# At3g06770 (Pectin lyase-like superfamily protein), Arabidopsis thaliana

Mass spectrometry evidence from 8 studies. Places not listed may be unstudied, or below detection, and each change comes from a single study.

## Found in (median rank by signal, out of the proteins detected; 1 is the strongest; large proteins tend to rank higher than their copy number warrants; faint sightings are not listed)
seedling	#2800 of 6500 (2 studies, 2700 to 2900)
root	#3600 of 7100 (2 studies, 3300 to 4000)
whole plant	#4900 of 8500 (2 studies, 3900 to 6000)

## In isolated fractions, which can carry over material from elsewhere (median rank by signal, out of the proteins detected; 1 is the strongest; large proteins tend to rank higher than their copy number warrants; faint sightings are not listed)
leaf apoplast, apoplastic fluid	#340 of 1800 (1 study)
hypocotyl, cytosol	#520 of 2900 (1 study)
leaf apoplast, apoplastic fluid (Arabidopsis thaliana with Albugo laibachii)	#510 of 2000 (1 study)

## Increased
Arabidopsis thaliana Col-0 plants; carbon starvation vs control with carbon: 1.9-fold (n=4)
Arabidopsis thaliana Col-0 plants; nitrogen starvation vs control with nitrogen: 1.8-fold (n=4)